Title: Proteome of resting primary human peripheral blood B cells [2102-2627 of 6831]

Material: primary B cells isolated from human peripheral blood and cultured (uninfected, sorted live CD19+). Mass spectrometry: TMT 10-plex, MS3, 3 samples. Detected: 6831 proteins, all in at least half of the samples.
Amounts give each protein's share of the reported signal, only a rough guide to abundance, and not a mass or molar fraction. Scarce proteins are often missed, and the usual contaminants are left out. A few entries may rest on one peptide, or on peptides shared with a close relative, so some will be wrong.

2102. LENG8; 0.013%
2103. PHF6; 0.013%
2104. ITGB2; 0.013%
2105. ARRB2; 0.013%
2106. PLEK; 0.013%
2107. CLC; 0.013%
2108. CD40; 0.013%
2109. HIVEP2; 0.013%
2110. NAMPT; 0.013%
2111. MTMR6; 0.013%
2112. ZC3H7A; 0.013%
2113. RUSF1; 0.013%
2114. PSTPIP1; 0.013%
2115. RSRC2; 0.013%
2116. AFG2A; 0.013%
2117. ATP6V1D; 0.013%
2118. BROX; 0.013%
2119. GTF2E2; 0.013%
2120. CBX5; 0.013%
2121. GFER; 0.013%
2122. RNASEH2B; 0.013%
2123. MTIF2; 0.013%
2124. RPS24; 0.013%
2125. TMA16; 0.013%
2126. DDX54; 0.013%
2127. CNP; 0.013%
2128. EHBP1L1; 0.013%
2129. RPA2; 0.013%
2130. CHLSN; 0.013%
2131. SERPINB8; 0.013%
2132. CLCN7; 0.013%
2133. NCK1; 0.013%
2134. FOXO1; 0.013%
2135. GTF2F1; 0.013%
2136. RPL27; 0.013%
2137. FHL1; 0.013%
2138. BRAP; 0.013%
2139. PPP1R12C; 0.013%
2140. MYL12B; 0.013%
2141. MTHFS; 0.013%
2142. ATP5MG; 0.013%
2143. EXOC8; 0.013%
2144. CEP192; 0.013%
2145. CSTF1; 0.013%
2146. U2AF2; 0.013%
2147. PPP4R3A; 0.013%
2148. PUM2; 0.013%
2149. DBR1; 0.013%
2150. FUS; 0.013%
2151. ARL8B; 0.013%
2152. BCAP29; 0.013%
2153. ZBTB17; 0.013%
2154. MGA; 0.013%
2155. TRA2B; 0.013%
2156. PPM1A; 0.013%
2157. ACAT2; 0.013%
2158. PECR; 0.013%
2159. ARHGAP27; 0.013%
2160. MAT2B; 0.013%
2161. EXOC5; 0.013%
2162. ZMYM3; 0.013%
2163. PNPLA8; 0.013%
2164. TTC9; 0.013%
2165. NT5C; 0.013%
2166. CLASP1; 0.013%
2167. TUBGCP2; 0.013%
2168. EXOSC7; 0.013%
2169. QRICH1; 0.013%
2170. SCFD1; 0.013%
2171. MAP7D3; 0.013%
2172. TPP1; 0.013%
2173. WDR81; 0.013%
2174. ANAPC7; 0.013%
2175. POLB; 0.013%
2176. NEDD9; 0.013%
2177. PARP4; 0.013%
2178. UBR7; 0.013%
2179. SENP7; 0.013%
2180. GTPBP6; 0.013%
2181. CEP120; 0.013%
2182. ZNF787; 0.013%
2183. TYMP; 0.013%
2184. NGLY1; 0.013%
2185. WDR36; 0.013%
2186. SUGT1; 0.013%
2187. QNG1; 0.013%
2188. DCAF1; 0.013%
2189. TNFRSF13C; 0.013%
2190. GUSB; 0.013%
2191. ADAM17; 0.013%
2192. ATL3; 0.013%
2193. TAP2; 0.013%
2194. SRSF11; 0.013%
2195. RPS19; 0.013%
2196. SIKE1; 0.013%
2197. CPNE3; 0.013%
2198. FNBP4; 0.013%
2199. RAB39B; 0.013%
2200. TTC1; 0.013%
2201. ZNF131; 0.013%
2202. TINF2; 0.013%
2203. PGGT1B; 0.013%
2204. PAN2; 0.013%
2205. SRSF9; 0.013%
2206. TACC1; 0.013%
2207. CCDC137; 0.012%
2208. RBM5; 0.012%
2209. UTP15; 0.012%
2210. IPO5; 0.012%
2211. CASP4; 0.012%
2212. SMPD4; 0.012%
2213. TRMT2A; 0.012%
2214. AGA; 0.012%
2215. NEDD1; 0.012%
2216. NEIL2; 0.012%
2217. PPP1CC; 0.012%
2218. U2AF1; 0.012%
2219. WASHC2C; 0.012%
2220. ABRAXAS2; 0.012%
2221. N4BP1; 0.012%
2222. TBC1D22A; 0.012%
2223. POR; 0.012%
2224. NVL; 0.012%
2225. GBP2; 0.012%
2226. ZC3HC1; 0.012%
2227. RSU1; 0.012%
2228. TMEM131L; 0.012%
2229. CRIP2; 0.012%
2230. RRP1; 0.012%
2231. ANKRD13A; 0.012%
2232. FUNDC2; 0.012%
2233. PTPN2; 0.012%
2234. TACC3; 0.012%
2235. RNF214; 0.012%
2236. PTBP1; 0.012%
2237. KAT8; 0.012%
2238. GOLPH3; 0.012%
2239. ZNF652; 0.012%
2240. UBE2L3; 0.012%
2241. SF3B6; 0.012%
2242. AKT1; 0.012%
2243. ANP32B; 0.012%
2244. CCDC86; 0.012%
2245. ENY2; 0.012%
2246. HSD17B11; 0.012%
2247. MT-ATP8; 0.012%
2248. UQCRQ; 0.012%
2249. RNF31; 0.012%
2250. GBF1; 0.012%
2251. NDUFV2; 0.012%
2252. ISG20L2; 0.012%
2253. OSBPL2; 0.012%
2254. SCO1; 0.012%
2255. ZNF148; 0.012%
2256. INTS12; 0.012%
2257. SNRNP27; 0.012%
2258. DRG2; 0.012%
2259. OXR1; 0.012%
2260. TXLNA; 0.012%
2261. MAPK13; 0.012%
2262. COG2; 0.012%
2263. ALDH18A1; 0.012%
2264. MTM1; 0.012%
2265. SNRPGP15; 0.012%
2266. POM121; 0.012%
2267. HLA-DPB1; 0.012%
2268. EXOC6; 0.012%
2269. LARS2; 0.012%
2270. CENPB; 0.012%
2271. ZPR1; 0.012%
2272. TRIM26; 0.012%
2273. CSRP1; 0.012%
2274. AHCYL1; 0.012%
2275. DENR; 0.012%
2276. GLRX3; 0.012%
2277. MRTO4; 0.012%
2278. MAP7D1; 0.012%
2279. VPS52; 0.012%
2280. FECH; 0.012%
2281. DDX55; 0.012%
2282. KIF3A; 0.012%
2283. PBDC1; 0.012%
2284. GHITM; 0.012%
2285. MCTS1; 0.012%
2286. MAPKAPK2; 0.012%
2287. PARG; 0.012%
2288. NOSIP; 0.012%
2289. RRP9; 0.012%
2290. CNOT3; 0.012%
2291. ERI3; 0.012%
2292. NEK1; 0.012%
2293. TSTD1; 0.012%
2294. SBNO1; 0.012%
2295. TICAM2; 0.012%
2296. BECN1; 0.012%
2297. TAF7; 0.012%
2298. PYGL; 0.012%
2299. ZNF316; 0.012%
2300. IMPDH1; 0.012%
2301. RIPOR1; 0.012%
2302. ATP5IF1; 0.012%
2303. SPRYD4; 0.012%
2304. DCTN4; 0.012%
2305. SDE2; 0.012%
2306. POLR2I; 0.012%
2307. TUT7; 0.012%
2308. MRPS15; 0.012%
2309. FARS2; 0.012%
2310. POLR3E; 0.012%
2311. USP28; 0.012%
2312. EXOSC8; 0.012%
2313. TXNIP; 0.012%
2314. STRIP1; 0.012%
2315. MYDGF; 0.012%
2316. NECAP2; 0.012%
2317. SEC63; 0.012%
2318. ZNFX1; 0.012%
2319. GALNT2; 0.012%
2320. FXR1; 0.012%
2321. FCGR2B; 0.012%
2322. SNRPB; 0.012%
2323. ESF1; 0.012%
2324. EEF1E1; 0.012%
2325. SEC23B; 0.012%
2326. GABARAP; 0.012%
2327. ZC3H7B; 0.012%
2328. GPX1; 0.012%
2329. NDUFS4; 0.012%
2330. ZNF830; 0.012%
2331. HSF1; 0.012%
2332. MAP2K4; 0.012%
2333. PIK3C2A; 0.012%
2334. PHAX; 0.012%
2335. CIC; 0.012%
2336. CDV3; 0.012%
2337. CETN2; 0.012%
2338. LSG1; 0.012%
2339. ERP44; 0.012%
2340. RABGGTA; 0.012%
2341. NIT1; 0.012%
2342. GSTM1; 0.012%
2343. PHC3; 0.012%
2344. ITGB3; 0.012%
2345. UTP18; 0.012%
2346. MAPKAPK3; 0.012%
2347. MMUT; 0.012%
2348. NDUFB7; 0.012%
2349. SMARCA1; 0.012%
2350. CYC1; 0.012%
2351. ATP5ME; 0.012%
2352. PPIP5K2; 0.012%
2353. POLR1B; 0.012%
2354. PRRC2B; 0.012%
2355. NMI; 0.012%
2356. ZNF24; 0.012%
2357. SUZ12; 0.012%
2358. PLEKHF2; 0.012%
2359. MAP3K3; 0.012%
2360. GRK5; 0.012%
2361. MTO1; 0.012%
2362. COG6; 0.012%
2363. CCDC43; 0.012%
2364. PRDX3; 0.011%
2365. SMS; 0.011%
2366. CARMIL1; 0.011%
2367. DNAJC5; 0.011%
2368. FXR2; 0.011%
2369. RBMXL1; 0.011%
2370. PMS2; 0.011%
2371. PCNA; 0.011%
2372. WDSUB1; 0.011%
2373. USP36; 0.011%
2374. ATG4C; 0.011%
2375. KCNAB2; 0.011%
2376. CXXC1; 0.011%
2377. LEMD3; 0.011%
2378. EMD; 0.011%
2379. DHX57; 0.011%
2380. CRYL1; 0.011%
2381. MBP; 0.011%
2382. NSL1; 0.011%
2383. CMC4; 0.011%
2384. TNFAIP3; 0.011%
2385. GPATCH4; 0.011%
2386. CAPZA2; 0.011%
2387. ARIH1; 0.011%
2388. SEC14L1; 0.011%
2389. TMEM209; 0.011%
2390. TUBGCP3; 0.011%
2391. RGS14; 0.011%
2392. COQ8A; 0.011%
2393. TXNRD1; 0.011%
2394. SF3B5; 0.011%
2395. HERC4; 0.011%
2396. FLYWCH2; 0.011%
2397. MARF1; 0.011%
2398. WARS1; 0.011%
2399. TSC2; 0.011%
2400. ACBD3; 0.011%
2401. ZW10; 0.011%
2402. VPS37B; 0.011%
2403. RIC8A; 0.011%
2404. PPP2R5D; 0.011%
2405. VPS45; 0.011%
2406. NAA10; 0.011%
2407. BMP2K; 0.011%
2408. MTHFSD; 0.011%
2409. SNX3; 0.011%
2410. IRF2; 0.011%
2411. NDUFA12; 0.011%
2412. SUGP1; 0.011%
2413. QSOX2; 0.011%
2414. SLAMF6; 0.011%
2415. AKAP17A; 0.011%
2416. SMARCB1; 0.011%
2417. C17orf75; 0.011%
2418. CAPRIN1; 0.011%
2419. LARP4B; 0.011%
2420. BCAT2; 0.011%
2421. LAS1L; 0.011%
2422. BCKDHA; 0.011%
2423. SMNDC1; 0.011%
2424. ATP11B; 0.011%
2425. UBE4B; 0.011%
2426. MTHFR; 0.011%
2427. MALT1; 0.011%
2428. JPT2; 0.011%
2429. KPNA1; 0.011%
2430. MPHOSPH6; 0.011%
2431. MLLT1; 0.011%
2432. NT5E; 0.011%
2433. CASP2; 0.011%
2434. TPT1; 0.011%
2435. CPT1A; 0.011%
2436. CHTOP; 0.011%
2437. CTDSPL2; 0.011%
2438. DDX47; 0.011%
2439. INTS3; 0.011%
2440. MTIF3; 0.011%
2441. RSBN1; 0.011%
2442. SLAIN2; 0.011%
2443. NOL6; 0.011%
2444. SP4; 0.011%
2445. SNU13; 0.011%
2446. BUD13; 0.011%
2447. TKFC; 0.011%
2448. CSNK1A1; 0.011%
2449. ST14; 0.011%
2450. COIL; 0.011%
2451. ABAT; 0.011%
2452. THG1L; 0.011%
2453. MMAA; 0.011%
2454. SHOC2; 0.011%
2455. CD46; 0.011%
2456. CPSF4; 0.011%
2457. UPF3A; 0.011%
2458. MGMT; 0.011%
2459. POLR2E; 0.011%
2460. OSTF1; 0.011%
2461. YEATS2; 0.011%
2462. RPL11; 0.011%
2463. NCOA6; 0.011%
2464. IRF2BPL; 0.011%
2465. SETD3; 0.011%
2466. PPP6R1; 0.011%
2467. CHCHD4; 0.011%
2468. TMED10; 0.011%
2469. SAP30L; 0.011%
2470. TXNL1; 0.011%
2471. ZNF292; 0.011%
2472. STK38; 0.011%
2473. BRD9; 0.011%
2474. WDR12; 0.011%
2475. RPL30; 0.011%
2476. FCHSD2; 0.011%
2477. MORF4L1; 0.011%
2478. CIAPIN1; 0.011%
2479. DNAJA3; 0.011%
2480. PSMB10; 0.011%
2481. TNIP1; 0.011%
2482. UTP3; 0.011%
2483. RAI1; 0.011%
2484. TNPO3; 0.011%
2485. ERCC6; 0.011%
2486. APTX; 0.011%
2487. CNST; 0.011%
2488. TBC1D10C; 0.011%
2489. KPNA6; 0.011%
2490. GLS; 0.011%
2491. LRWD1; 0.011%
2492. SMAD4; 0.011%
2493. MED14; 0.011%
2494. STAT3; 0.011%
2495. TRIP10; 0.011%
2496. PSMD4; 0.011%
2497. RIPK1; 0.011%
2498. BCL2; 0.011%
2499. RASA3; 0.011%
2500. AHSA1; 0.011%
2501. GMEB1; 0.011%
2502. ATAD2B; 0.011%
2503. MED23; 0.011%
2504. COMMD3-BMI1; 0.011%
2505. XPO4; 0.011%
2506. UBL5; 0.011%
2507. USP11; 0.011%
2508. MAP2K1; 0.011%
2509. UQCRH; 0.011%
2510. CHMP7; 0.011%
2511. SREK1; 0.011%
2512. TRIM21; 0.011%
2513. SLC25A19; 0.011%
2514. ARMC8; 0.011%
2515. KLC4; 0.011%
2516. TRAPPC13; 0.011%
2517. PUS7; 0.011%
2518. TAF6; 0.011%
2519. RDH13; 0.011%
2520. ANKLE2; 0.011%
2521. THNSL1; 0.011%
2522. PRCP; 0.011%
2523. TMX3; 0.011%
2524. RRP36; 0.011%
2525. BLOC1S6; 0.011%
2526. DGUOK; 0.011%
2527. MRPS9; 0.011%
2528. DNAJC19; 0.011%
2529. PRPF38B; 0.011%
2530. IKBKG; 0.011%
2531. ING4; 0.011%
2532. SATB1; 0.011%
2533. TCF12; 0.011%
2534. PLEKHA1; 0.011%
2535. PTGES3; 0.011%
2536. PIBF1; 0.011%
2537. SGPL1; 0.011%
2538. FKBP8; 0.011%
2539. NMNAT1; 0.011%
2540. ATF2; 0.011%
2541. PMPCB; 0.011%
2542. RRAS2; 0.011%
2543. TXLNG; 0.011%
2544. FBXO38; 0.011%
2545. ALDH3A2; 0.011%
2546. PPCS; 0.011%
2547. RELA; 0.011%
2548. NUP58; 0.011%
2549. PRMT1; 0.011%
2550. PRPF18; 0.011%
2551. RP2; 0.01%
2552. CHEK2; 0.01%
2553. THAP12; 0.01%
2554. KMT2C; 0.01%
2555. DTD1; 0.01%
2556. PARP10; 0.01%
2557. SRSF5; 0.01%
2558. AIMP1; 0.01%
2559. DYNLL2; 0.01%
2560. EDC3; 0.01%
2561. DAAM1; 0.01%
2562. NFS1; 0.01%
2563. GCFC2; 0.01%
2564. GPATCH1; 0.01%
2565. ASPSCR1; 0.01%
2566. NSMAF; 0.01%
2567. TMEM214; 0.01%
2568. C11orf68; 0.01%
2569. ATP6V0A1; 0.01%
2570. DDX31; 0.01%
2571. MYEF2; 0.01%
2572. BZW2; 0.01%
2573. ENO3; 0.01%
2574. PAPSS1; 0.01%
2575. LIG4; 0.01%
2576. ING5; 0.01%
2577. GNB1; 0.01%
2578. RPL38; 0.01%
2579. DHRS7; 0.01%
2580. TNS3; 0.01%
2581. MTRES1; 0.01%
2582. CDC42; 0.01%
2583. C3; 0.01%
2584. RCC1; 0.01%
2585. RNF169; 0.01%
2586. KIN; 0.01%
2587. ANKRD28; 0.01%
2588. TRIM56; 0.01%
2589. ZC2HC1A; 0.01%
2590. CHMP5; 0.01%
2591. TMT1A; 0.01%
2592. ARID5B; 0.01%
2593. G3BP1; 0.01%
2594. CCDC12; 0.01%
2595. AFDN; 0.01%
2596. LMAN1; 0.01%
2597. GOT1; 0.01%
2598. IRF9; 0.01%
2599. G3BP2; 0.01%
2600. TRIM22; 0.01%
2601. ZNF207; 0.01%
2602. NDUFS5; 0.01%
2603. PSMD5; 0.01%
2604. CA2; 0.01%
2605. ASMTL; 0.01%
2606. DNAJA1; 0.01%
2607. TFE3; 0.01%
2608. SMAP1; 0.01%
2609. HBP1; 0.01%
2610. TUT1; 0.01%
2611. PHYKPL; 0.01%
2612. CDK5RAP2; 0.01%
2613. LSM14A; 0.01%
2614. SHMT1; 0.01%
2615. STRN3; 0.01%
2616. WASH2P; 0.01%
2617. CARS2; 0.01%
2618. PAN3; 0.01%
2619. CYBC1; 0.01%
2620. UBE2Q1; 0.01%
2621. DERA; 0.01%
2622. UMPS; 0.01%
2623. TIA1; 0.01%
2624. PPAN; 0.01%
2625. VPS33A; 0.01%
2626. ERAP2; 0.01%
2627. ERCC3; 0.01%